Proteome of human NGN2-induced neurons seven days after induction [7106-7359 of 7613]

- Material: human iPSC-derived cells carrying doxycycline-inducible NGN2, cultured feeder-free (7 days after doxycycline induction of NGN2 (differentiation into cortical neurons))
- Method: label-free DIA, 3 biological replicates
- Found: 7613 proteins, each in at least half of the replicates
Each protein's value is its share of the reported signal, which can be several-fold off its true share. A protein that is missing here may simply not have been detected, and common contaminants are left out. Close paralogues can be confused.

RNA polymerase II elongation factor ELL (ELL): 2.1 ppm; PH domain leucine-rich repeat-containing protein phosphatase 1 (PHLPP1): 2.1 ppm; Forkhead box protein P4 (FOXP4): 2.1 ppm, seen in 2 of 3; AN1-type zinc finger protein 5 (ZFAND5): 2.1 ppm; Ras-related protein Rab-15 (RAB15): 2.1 ppm; Carbohydrate sulfotransferase 12 (CHST12): 2.1 ppm; Phospholipase ABHD3 (ABHD3): 2.1 ppm; TATA box-binding protein-associated factor RNA polymerase I subunit C (TAF1C): 2.1 ppm; DNA excision repair protein ERCC-6-like (ERCC6L): 2.1 ppm, seen in 2 of 3; Centrosome-associated protein 350 (CEP350): 2.1 ppm; ATP-binding cassette sub-family C member 5 (ABCC5): 2.1 ppm; Kinetochore-associated protein NSL1 homolog (NSL1): 2.1 ppm; Talin rod domain-containing protein 1 (TLNRD1): 2.1 ppm; E3 ubiquitin-protein ligase RNF139 (RNF139): 2.1 ppm; Epsilon-sarcoglycan (SGCE): 2.1 ppm; Armadillo repeat-containing protein 5 (ARMC5): 2.1 ppm, seen in 2 of 3; Proton myo-inositol cotransporter (SLC2A13): 2.1 ppm, seen in 2 of 3; Copine-7 (CPNE7): 2 ppm; SANT and BTB domain regulator of class switch recombination (SANBR): 2 ppm; Zinc transporter ZIP1 (SLC39A1): 2 ppm, seen in 2 of 3; Signal transducer and activator of transcription 5B (STAT5B): 2 ppm, seen in 2 of 3; Aftiphilin (AFTPH): 2 ppm; TNF receptor-associated factor 4 (TRAF4): 2 ppm; Mitochondrial fission 1 protein (FIS1): 2 ppm; LLGL scribble cell polarity complex component 2 (LLGL2): 2 ppm; Kelch-like protein 22 (KLHL22): 2 ppm.
TERF1-interacting nuclear factor 2 (TINF2): 2 ppm, seen in 2 of 3; FERM and PDZ domain-containing protein 3 (FRMPD3): 2 ppm; Rhophilin-2 (RHPN2): 2 ppm; CAP-Gly domain-containing linker protein 3 (CLIP3): 2 ppm; tRNA-splicing endonuclease subunit Sen2 (TSEN2): 2 ppm, seen in 2 of 3; TBC1 domain family member 1 (TBC1D1): 2 ppm; Ubiquitin carboxyl-terminal hydrolase 12 (USP12): 2 ppm; Cannabinoid receptor 1 (CNR1): 2 ppm; Membrane-associated guanylate kinase, WW and PDZ domain-containing protein 2 (MAGI2): 2 ppm, seen in 2 of 3; 1-phosphatidylinositol 4,5-bisphosphate phosphodiesterase delta-3 (PLCD3): 2 ppm; F-box only protein 44 (FBXO44): 2 ppm, seen in 2 of 3; PI-PLC X domain-containing protein 3 (PLCXD3): 2 ppm; UL16-binding protein 3 (ULBP3): 2 ppm; Teneurin-2 (TENM2): 2 ppm; SH2 domain-containing adapter protein D (SHD): 2 ppm; Protein O-mannosyl-transferase TMEM260 (TMEM260): 2 ppm; Protocadherin gamma-A10 (PCDHGA10): 2 ppm, seen in 2 of 3; Kelch domain-containing protein 2 (KLHDC2): 2 ppm; Selenocysteine insertion sequence-binding protein 2 (SECISBP2): 2 ppm; Solute carrier family 25 member 16 (SLC25A16): 2 ppm; 5'-AMP-activated protein kinase catalytic subunit alpha-2 (PRKAA2): 2 ppm; Centrosomal protein of 85 kDa (CEP85): 2 ppm, seen in 2 of 3; Zinc finger CCCH-type antiviral protein 1-like (ZC3HAV1L): 2 ppm; DENN domain-containing protein 4C (DENND4C): 2 ppm; Protein fem-1 homolog A (FEM1A): 2 ppm, seen in 2 of 3; Mucolipin-1 (MCOLN1): 2 ppm, seen in 2 of 3.
Dual specificity protein phosphatase 8 (DUSP8): 2 ppm; EF-hand domain-containing protein D1 (EFHD1): 1.9 ppm, seen in 2 of 3; TBC1 domain family member 14 (TBC1D14): 1.9 ppm, seen in 2 of 3; Cysteine protease ATG4C (ATG4C): 1.9 ppm; Phosphatidylinositol 4,5-bisphosphate 3-kinase catalytic subunit delta isoform (PIK3CD): 1.9 ppm, seen in 2 of 3; Integral membrane protein DGCR2/IDD (DGCR2): 1.9 ppm; HMG domain-containing protein 4 (HMGXB4): 1.9 ppm, seen in 2 of 3; Coiled-coil domain-containing protein R3HCC1L (R3HCC1L): 1.9 ppm; Kelch-like protein 20 (KLHL20): 1.9 ppm, seen in 2 of 3; Autophagy-related protein 2 homolog A (ATG2A): 1.9 ppm; Protein phosphatase PTC7 homolog (PPTC7): 1.9 ppm, seen in 2 of 3; Polycomb group RING finger protein 6 (PCGF6): 1.9 ppm; Dedicator of cytokinesis protein 9 (DOCK9): 1.9 ppm, seen in 2 of 3; Synaptosomal-associated protein 47 (SNAP47): 1.9 ppm; Formin-like protein 3 (FMNL3): 1.9 ppm, seen in 2 of 3; Histone-lysine N-methyltransferase EZH1 (EZH1): 1.9 ppm, seen in 2 of 3; Aldo-keto reductase family 1 member C2 (AKR1C2): 1.9 ppm, seen in 2 of 3; TLC domain-containing protein 1 (TLCD1): 1.9 ppm, seen in 2 of 3; Myotubularin-related protein 10 (MTMR10): 1.9 ppm; Protein bassoon (BSN): 1.9 ppm; rRNA N(6)-adenosine-methyltransferase ZCCHC4 (ZCCHC4): 1.9 ppm; Zinc finger protein 775 (ZNF775): 1.9 ppm; Transmembrane protein 62 (TMEM62): 1.9 ppm; DET1 homolog (DET1): 1.9 ppm, seen in 2 of 3; Erythroid differentiation-related factor 1 (EDRF1): 1.9 ppm; Beta-galactoside alpha-2,6-sialyltransferase 1 (ST6GAL1): 1.9 ppm, seen in 2 of 3.
Vacuolar protein sorting-associated protein 37B (VPS37B): 1.9 ppm; Dual specificity mitogen-activated protein kinase kinase 5 (MAP2K5): 1.9 ppm, seen in 2 of 3; Vascular endothelial growth factor receptor 1 (FLT1): 1.9 ppm, seen in 2 of 3; UDP-glucose:glycoprotein glucosyltransferase 2 (UGGT2): 1.9 ppm; Lysophosphatidic acid phosphatase type 6 (ACP6): 1.9 ppm, seen in 2 of 3; Epithelial cell adhesion molecule (EPCAM): 1.9 ppm, seen in 2 of 3; Zinc finger protein 324B (ZNF324B): 1.9 ppm; 5-aminolevulinate synthase, non-specific, mitochondrial (ALAS1): 1.9 ppm; Semaphorin-3D (SEMA3D): 1.9 ppm; Rap guanine nucleotide exchange factor 4 (RAPGEF4): 1.9 ppm; Probable JmjC domain-containing histone demethylation protein 2C (JMJD1C): 1.9 ppm; Mitochondrial amidoxime-reducing component 1 (MTARC1): 1.9 ppm; Voltage-gated inwardly rectifying potassium channel KCNH7 (KCNH7): 1.9 ppm, seen in 2 of 3; RING1 and YY1-binding protein (RYBP): 1.9 ppm; tRNA (carboxymethyluridine(34)-5-O)-methyltransferase ALKBH8 (ALKBH8): 1.9 ppm, seen in 2 of 3; Large neutral amino acids transporter small subunit 2 (SLC7A8): 1.9 ppm; Mannosyl-oligosaccharide 1,2-alpha-mannosidase IA (MAN1A1): 1.8 ppm, seen in 2 of 3; GATOR1 complex protein NPRL3 (NPRL3): 1.8 ppm; FYVE, RhoGEF and PH domain-containing protein 1 (FGD1): 1.8 ppm; Caspase-7 (CASP7): 1.8 ppm; NEDD4 family-interacting protein 2 (NDFIP2): 1.8 ppm; Zinc finger protein 672 (ZNF672): 1.8 ppm; NHS-like protein 1 (NHSL1): 1.8 ppm; Poly [ADP-ribose] polymerase tankyrase-1 (TNKS): 1.8 ppm, seen in 2 of 3; Thyroid receptor-interacting protein 6 (TRIP6): 1.8 ppm; Transmembrane prolyl 4-hydroxylase (P4HTM): 1.8 ppm.
Mitochondrial import inner membrane translocase subunit Tim22 (TIMM22): 1.8 ppm, seen in 2 of 3; C1GALT1-specific chaperone 1 (C1GALT1C1): 1.8 ppm; 52 kDa repressor of the inhibitor of the protein kinase (THAP12): 1.8 ppm; PAN2-PAN3 deadenylation complex subunit PAN3 (PAN3): 1.8 ppm; Protein FAM3A (FAM3A): 1.8 ppm; Zinc finger protein 385A (ZNF385A): 1.8 ppm; General transcription factor IIH subunit 1 (GTF2H1): 1.8 ppm, seen in 2 of 3; Centrosomal protein of 128 kDa (CEP128): 1.8 ppm; Zinc finger protein with KRAB and SCAN domains 4 (ZKSCAN4): 1.8 ppm; Ankyrin repeat domain-containing protein 10 (ANKRD10): 1.8 ppm, seen in 2 of 3; Centrosomal protein of 78 kDa (CEP78): 1.8 ppm; Zinc finger protein 581 (ZNF581): 1.8 ppm; Transmembrane protein 87B (TMEM87B): 1.8 ppm; Uveal autoantigen with coiled-coil domains and ankyrin repeats (UACA): 1.8 ppm; Protein Niban 1 (NIBAN1): 1.8 ppm; Testican-2 (SPOCK2): 1.7 ppm; Cyclic nucleotide-gated channel alpha-3 (CNGA3): 1.7 ppm; Transmembrane protein 178A (TMEM178A): 1.7 ppm, seen in 2 of 3; Bifunctional 3'-5' exonuclease/ATP-dependent helicase WRN (WRN): 1.7 ppm; Guanine nucleotide exchange factor C9orf72 (C9orf72): 1.7 ppm, seen in 2 of 3; Raftlin (RFTN1): 1.7 ppm; 18S rRNA aminocarboxypropyltransferase (TSR3): 1.7 ppm, seen in 2 of 3; Zinc finger protein 740 (ZNF740): 1.7 ppm; Zinc fingers and homeoboxes protein 1 (ZHX1): 1.7 ppm; Eukaryotic elongation factor 2 kinase (EEF2K): 1.7 ppm, seen in 2 of 3; Protein piccolo (PCLO): 1.7 ppm.
Cystine/glutamate transporter (SLC7A11): 1.7 ppm; F-box only protein 41 (FBXO41): 1.7 ppm, seen in 2 of 3; Heat shock 70 kDa protein 1-like (HSPA1L): 1.7 ppm, seen in 2 of 3; V-type proton ATPase 116 kDa subunit a 2 (ATP6V0A2): 1.7 ppm, seen in 2 of 3; SPRY domain-containing protein 3 (SPRYD3): 1.7 ppm, seen in 2 of 3; [Pyruvate dehydrogenase [acetyl-transferring]]-phosphatase 2, mitochondrial (PDP2): 1.7 ppm, seen in 2 of 3; Arylamine N-acetyltransferase 1 (NAT1): 1.7 ppm; GON-4-like protein (GON4L): 1.7 ppm; Transcription factor Sp1 (SP1): 1.7 ppm; MAX gene-associated protein (MGA): 1.7 ppm, seen in 2 of 3; Four-jointed box protein 1 (FJX1): 1.7 ppm; Zinc finger protein 37 homolog (ZFP37): 1.7 ppm; Zinc finger protein OZF (ZNF146): 1.7 ppm; Metallophosphoesterase MPPED2 (MPPED2): 1.7 ppm; TRAF3-interacting protein 1 (TRAF3IP1): 1.7 ppm; Protein FRA10AC1 (FRA10AC1): 1.7 ppm, seen in 2 of 3; Tetratricopeptide repeat protein 39A (TTC39A): 1.7 ppm; BMP-binding endothelial regulator protein (BMPER): 1.7 ppm; 5-azacytidine-induced protein 2 (AZI2): 1.7 ppm, seen in 2 of 3; Glycerophosphodiester phosphodiesterase domain-containing protein 5 (GDPD5): 1.7 ppm, seen in 2 of 3; Protein LLP homolog (LLPH): 1.7 ppm; DNA transposase THAP9 (THAP9): 1.7 ppm, seen in 2 of 3; Interferon-stimulated 20 kDa exonuclease-like 2 (ISG20L2): 1.7 ppm, seen in 2 of 3; Cyclin-C (CCNC): 1.7 ppm; Prominin-1 (PROM1): 1.7 ppm; Transcriptional enhancer factor TEF-5 (TEAD3): 1.7 ppm.
Mothers against decapentaplegic homolog 3 (SMAD3): 1.7 ppm; WD repeat domain-containing protein 83 (WDR83): 1.7 ppm; Ribosomal protein S6 kinase alpha-6 (RPS6KA6): 1.6 ppm, seen in 2 of 3; Peroxisomal leader peptide-processing protease (TYSND1): 1.6 ppm; Junction-mediating and -regulatory protein (JMY): 1.6 ppm, seen in 2 of 3; Plastin-1 (PLS1): 1.6 ppm; Lipolysis-stimulated lipoprotein receptor (LSR): 1.6 ppm, seen in 2 of 3; 3',5'-cyclic-AMP phosphodiesterase 4D (PDE4D): 1.6 ppm; FH1/FH2 domain-containing protein 1 (FHOD1): 1.6 ppm; Myb/SANT-like DNA-binding domain-containing protein 7 (MSANTD7): 1.6 ppm; Caskin-2 (CASKIN2): 1.6 ppm; Peptidyl-prolyl cis-trans isomerase FKBP14 (FKBP14): 1.6 ppm; Protein FAM200C (FAM200C): 1.6 ppm; DALR anticodon-binding domain-containing protein 3 (DALRD3): 1.6 ppm; Ribosomal oxygenase 2 (RIOX2): 1.6 ppm; Zinc finger protein 865 (ZNF865): 1.6 ppm; BMP/retinoic acid-inducible neural-specific protein 1 (BRINP1): 1.6 ppm, seen in 2 of 3; Choline O-acetyltransferase (CHAT): 1.6 ppm, seen in 2 of 3; PR domain zinc finger protein 2 (PRDM2): 1.6 ppm; Ubiquitin-like protein 3 (UBL3): 1.6 ppm, seen in 2 of 3; Rho-related GTP-binding protein RhoQ (RHOQ): 1.6 ppm; Endoplasmic reticulum protein SC65 (P3H4): 1.6 ppm; Polyadenylate-binding protein 1-like (PABPC1L): 1.6 ppm, seen in 2 of 3; Pappalysin-2 (PAPPA2): 1.6 ppm; Zinc finger protein 654 (ZNF654): 1.6 ppm; E3 ubiquitin/ISG15 ligase TRIM25 (TRIM25): 1.5 ppm.
Catechol O-methyltransferase (COMT): 1.5 ppm; Activating molecule in BECN1-regulated autophagy protein 1 (AMBRA1): 1.5 ppm; Twinkle mtDNA helicase (TWNK): 1.5 ppm; Neuroligin-4, X-linked (NLGN4X): 1.5 ppm, seen in 2 of 3; Glutaredoxin-2, mitochondrial (GLRX2): 1.5 ppm; Elongator complex protein 4 (ELP4): 1.5 ppm, seen in 2 of 3; Lysyl oxidase homolog 2 (LOXL2): 1.5 ppm; Guanine nucleotide exchange factor subunit RIC1 (RIC1): 1.5 ppm; Septin-4 (SEPTIN4): 1.5 ppm, seen in 2 of 3; Methyl-CpG-binding domain protein 2 (MBD2): 1.5 ppm, seen in 2 of 3; Hexosaminidase D (HEXD): 1.5 ppm, seen in 2 of 3; RING finger protein 145 (RNF145): 1.5 ppm; tRNA-splicing endonuclease subunit Sen54 (TSEN54): 1.5 ppm; Condensin-2 complex subunit D3 (NCAPD3): 1.5 ppm; Proline-rich protein 14 (PRR14): 1.5 ppm, seen in 2 of 3; DNA replication complex GINS protein PSF3 (GINS3): 1.5 ppm, seen in 2 of 3; Protein diaphanous homolog 2 (DIAPH2): 1.5 ppm, seen in 2 of 3; Alpha-N-acetylgalactosaminide alpha-2,6-sialyltransferase 5 (ST6GALNAC5): 1.5 ppm, seen in 2 of 3; Oxysterol-binding protein-related protein 3 (OSBPL3): 1.5 ppm; Tetratricopeptide repeat protein 33 (TTC33): 1.5 ppm; RCC1 domain-containing protein 1 (RCCD1): 1.5 ppm, seen in 2 of 3; Intersectin-2 (ITSN2): 1.5 ppm; Rho guanine nucleotide exchange factor 17 (ARHGEF17): 1.5 ppm; Protein spire homolog 2 (SPIRE2): 1.5 ppm; Zinc finger MYM-type protein 1 (ZMYM1): 1.5 ppm; Transmembrane protein 161A (TMEM161A): 1.5 ppm.
Proprotein convertase subtilisin/kexin type 5 (PCSK5): 1.5 ppm; HAUS augmin-like complex subunit 3 (HAUS3): 1.5 ppm, seen in 2 of 3; Cyclin-dependent kinase 2-interacting protein (CINP): 1.5 ppm, seen in 2 of 3; Tubby protein homolog (TUB): 1.5 ppm; Tubulin polyglutamylase complex subunit 2 (TPGS2): 1.5 ppm, seen in 2 of 3; EEF1A lysine methyltransferase 4 (EEF1AKMT4): 1.5 ppm, seen in 2 of 3; Proton-coupled amino acid transporter 1 (SLC36A1): 1.4 ppm; F-box/WD repeat-containing protein 8 (FBXW8): 1.4 ppm, seen in 2 of 3; Sushi repeat-containing protein SRPX (SRPX): 1.4 ppm, seen in 2 of 3; U2 small nuclear ribonucleoprotein auxiliary factor 35 kDa subunit-related protein 1 (ZRSR2P1): 1.4 ppm, seen in 2 of 3; Pleckstrin homology domain-containing family G member 3 (PLEKHG3): 1.4 ppm, seen in 2 of 3; Extracellular serine/threonine protein kinase FAM20C (FAM20C): 1.4 ppm, seen in 2 of 3; Probable thioesterase PNKD (PNKD): 1.4 ppm; RAB6-interacting golgin (GORAB): 1.4 ppm, seen in 2 of 3; Testis-expressed protein 30 (TEX30): 1.4 ppm, seen in 2 of 3; Up-regulator of cell proliferation (URGCP): 1.4 ppm; Protein ILRUN (ILRUN): 1.4 ppm, seen in 2 of 3; Metabotropic glutamate receptor 7 (GRM7): 1.4 ppm, seen in 2 of 3; Secreted frizzled-related protein 1 (SFRP1): 1.4 ppm, seen in 2 of 3; Ubiquitin carboxyl-terminal hydrolase 27 (USP27X): 1.4 ppm; Histone-lysine N-methyltransferase 2C (KMT2C): 1.4 ppm; Retinoblastoma-like protein 2 (RBL2): 1.4 ppm; Mitochondrial import inner membrane translocase subunit Tim17-A (TIMM17A): 1.4 ppm, seen in 2 of 3; Tonsoku-like protein (TONSL): 1.4 ppm; Suppressor of fused homolog (SUFU): 1.4 ppm; Deoxyribonuclease TATDN3 (TATDN3): 1.4 ppm.
Carbohydrate sulfotransferase 8 (CHST8): 1.4 ppm, seen in 2 of 3; Protein FAM124A (FAM124A): 1.4 ppm, seen in 2 of 3; Uridine phosphorylase 1 (UPP1): 1.4 ppm, seen in 2 of 3; Putative E3 ubiquitin-protein ligase UNKL (UNKL): 1.4 ppm, seen in 2 of 3; Disintegrin and metalloproteinase domain-containing protein 17 (ADAM17): 1.4 ppm; BAG family molecular chaperone regulator 4 (BAG4): 1.4 ppm, seen in 2 of 3; Probable tRNA (uracil-O(2)-)-methyltransferase (TRMT44): 1.4 ppm, seen in 2 of 3; Telomerase protein component 1 (TEP1): 1.4 ppm; Neurobeachin-like protein 2 (NBEAL2): 1.4 ppm, seen in 2 of 3; Integrator complex subunit 15 (INTS15): 1.4 ppm, seen in 2 of 3; Structure-specific endonuclease subunit SLX4 (SLX4): 1.4 ppm, seen in 2 of 3; Serine/threonine-protein kinase SIK2 (SIK2): 1.3 ppm; Transmembrane protein 131-like (TMEM131L): 1.3 ppm, seen in 2 of 3; SNF-related serine/threonine-protein kinase (SNRK): 1.3 ppm, seen in 2 of 3; TATA box-binding protein-associated factor RNA polymerase I subunit A (TAF1A): 1.3 ppm, seen in 2 of 3; Zinc finger protein 195 (ZNF195): 1.3 ppm, seen in 2 of 3; LIX1-like protein (LIX1L): 1.3 ppm, seen in 2 of 3; Zinc finger protein 14 (ZNF14): 1.3 ppm, seen in 2 of 3; Inhibitor of growth protein 3 (ING3): 1.3 ppm; Radical S-adenosyl methionine domain-containing protein 1, mitochondrial (RSAD1): 1.3 ppm.